Mus musculus Ankrd10 Ankyrin repeat domain-containing protein 10

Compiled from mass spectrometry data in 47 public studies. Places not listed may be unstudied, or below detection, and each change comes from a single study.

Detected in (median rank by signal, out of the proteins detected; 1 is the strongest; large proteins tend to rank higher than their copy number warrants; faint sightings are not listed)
retinal progenitor cells  no. 1900 of 4700 (1 study)
blood progenitor cells  no. 2700 of 8300 (1 study)
lung adenocarcinoma cells  no. 2700 of 5500 (1 study)
neural progenitor cells  no. 3000 of 6300 (1 study)
Ba/F3 cells  no. 2800 of 5300 (2 studies, 2600 to 2900)
glomerulus  no. 3200 of 6300 (1 study)
CGR8 cells  no. 3300 of 6000 (1 study)
CD4+ T cells  no. 3400 of 6100 (3 studies, 3200 to 5500)
immortalized bone marrow-derived macrophages  no. 3200 of 5100 (1 study)
embryonic cerebral cortex  no. 3400 of 5300 (1 study)
thymus  no. 4200 of 7900 (2 studies, 3100 to 5300)
embryonic stem cells  no. 3700 of 6100 (3 studies, 3500 to 4300)
embryonic fibroblasts  no. 3900 of 6600 (2 studies, 3700 to 4100)
CD8+ T cells  no. 4200 of 7100 (3 studies, 3900 to 4500)
T cells  no. 4000 of 6500 (2 studies, 3400 to 4600)
posterior presomitic mesoderm  no. 4500 of 7800 (1 study)
B cells  no. 4000 of 6000 (1 study)
embryo  no. 3900 of 5700 (1 study)
spleen  no. 4900 of 8300 (3 studies, 3200 to 5100)
anterior presomitic mesoderm  no. 4800 of 7800 (1 study)
somites  no. 4800 of 7800 (1 study)
ML-1 cells  no. 4800 of 7100 (1 study)
IMG microglial cells  no. 5100 of 7700 (2 studies, 5000 to 5300)
testis  no. 6300 of 9600 (2 studies, 5200 to 7300)

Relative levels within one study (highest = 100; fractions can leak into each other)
morula 100, 8-cell embryo 94, 4-cell embryo 67, blastocyst 38, down to late 2-cell embryo 15

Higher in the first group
CHIR99021 only (PD0325901 withdrawn) for 1 day vs 2iL, in mouse E14Tg2a embryonic stem cells: 2.3-fold (n=3)
XO vs XX wild type, in female 1.8 XX mouse embryonic stem cells: 1.8-fold (n=6)
wild-type LSD1 rescue vs Lsd1 knockout, in mouse CCE embryonic stem cells: 1.5-fold (n=4)
catalytic-mutant LSD1 (A540E/K662A) rescue vs Lsd1 knockout, in mouse CCE embryonic stem cells: 1.5-fold (n=4)
72 h vs 0 h, in mouse embryonic stem cell-derived gastruloids: 2.3-fold (n=3)
96 h vs 0 h, in mouse embryonic stem cell-derived gastruloids: quantified only in 96 h (n=3)
120 h vs 0 h, in mouse embryonic stem cell-derived gastruloids: 2-fold (n=3)
LPS (24 h) vs untreated, in MARCKS knockout cells, in immortalized mouse macrophages with CRISPR MARCKS knockout: 1.7-fold (n=3)
late 2-cell embryo vs late 1-cell embryo, in mouse oocytes and preimplantation embryos: quantified only in late 2-cell (n=3)
low arginine vs normal arginine medium, both with DMSO, in mouse MBEC4 brain microvascular endothelial cells: 1.9-fold (n=3)
low arginine vs normal arginine medium, both with GCN2iB, in mouse MBEC4 brain microvascular endothelial cells: 1.9-fold (n=3)
cerulein-induced acute pancreatitis vs sham, in pancreas of mice: 2.3-fold (n=6)

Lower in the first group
Myc knockout vs control, in splenic follicular B cells from mice, sorted and activated in culture with anti-IgM and IL-4 for 24 h: 2-fold (n=3)
rapamycin vs no rapamycin, both with anti-IgM + anti-CD40 + IL-4, in primary B cells from mouse lymph nodes, activated in culture: 3.4-fold (n=3)
activated vs naive, in primary B cells from mouse lymph nodes: 1.9-fold (n=3)
anti-CD40 + IL-4 (40 h) vs naive, in B cells purified from lymph nodes of adult C57BL/6 mice: 1.6-fold (n=3)
wild-type C. rodentium-attached cells (6 dpi) vs uninfected, in EpCAM+ colonic epithelial cells sorted from distal colon of C57BL/6 mice: 1.7-fold (n=3)
C. rodentium-attached vs non-attached cells, wild-type infection at 6 dpi, in EpCAM+ colonic epithelial cells sorted from distal colon of C57BL/6 mice: 1.6-fold (n=3)
epiblast-like stem cells (72 h) vs 2iL ground state, in mouse E14Tg2a embryonic stem cells: 1.6-fold (n=3)
PD0325901 only (CHIR99021 withdrawn) for 3 days vs 2iL, in mouse E14Tg2a embryonic stem cells: 2.1-fold (n=3)
Lsd1 knockout vs wild type, in mouse CCE embryonic stem cells: 1.9-fold (n=4)
Foxn1 overexpression vs GFP control, both in normoxia, in cultured mouse keratinocytes co-cultured with dermal fibroblasts: 2-fold
zygotene vs leptotene spermatocytes, in sorted male germ cells from mouse testis: quantified only in Leptotene (n=3)

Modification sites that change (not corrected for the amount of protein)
S232 phosphorylation (Q99LW0): quizartinib (24 h) vs untreated, in mouse Ba/F3 cells expressing FLT3-ITD with the insertion in the juxtamembrane domain: 2.6-fold lower (n=4)
S232 phosphorylation (Q99LW0): HBSS starvation (1 h) vs fed DMEM, in ULK1-re-expressing cells, in ULK1/ULK2 double knockout mouse embryonic fibroblasts: 1.8-fold lower (n=5)
S348 phosphorylation (Q99LW0): HBSS starvation (1 h) vs fed DMEM, in ULK1-re-expressing cells, in ULK1/ULK2 double knockout mouse embryonic fibroblasts: 1.7-fold higher (n=5)